# TransThyretin-Related family domain (CELE_F17E9.4) in Caenorhabditis elegans

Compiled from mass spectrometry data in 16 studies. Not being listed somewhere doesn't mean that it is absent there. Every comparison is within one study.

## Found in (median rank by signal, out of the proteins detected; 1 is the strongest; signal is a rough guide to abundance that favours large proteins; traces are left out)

  adult worm — rank 390 of 1900 (1 study)
  whole organism — rank 1300 of 4500 (5 studies, 280 to 2100)
  whole body — rank 1700 of 5100 (4 studies, 810 to 2200)
  gonad — rank 1800 of 2700 (1 study)
  whole animal — rank 2500 of 5200 (2 studies, 2300 to 2800)
  young adult — rank 3300 of 4900 (1 study)

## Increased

  single whole adult Caenorhabditis elegans worms; adult day 10 vs adult day 1: 6.9× (n=10)
  single whole adult Caenorhabditis elegans worms; adult day 5 vs adult day 1: 2.4× (n=11)
  single whole adult Caenorhabditis elegans worms; adult day 10 vs adult day 5: 2.4× (n=10)
  insoluble protein aggregates from Caenorhabditis elegans; day 6 vs day 0, wild type: 2.9× (n=3)
  whole adult C. elegans worms; day 5 vs day 1 of adulthood, wild type: 2.4× (n=4)
  whole adult C. elegans worms; day 15 vs day 1 of adulthood, wild type: 3.3× (n=4)
  whole adult Caenorhabditis elegans worms fed E. coli HT115; tif-1A RNAi vs control RNAi at adult day 12: 2.2× (n=5)

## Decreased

  young adult Caenorhabditis elegans worms; vhl-1(ok161) mutant vs wild type: 2.5× (n=3)

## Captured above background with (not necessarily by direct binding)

  anti-GFP immunoprecipitates from Caenorhabditis elegans animals; ENDU-2::EGFP pull-down vs control pull-down: quantified only in ENDU-2 IP (n=2)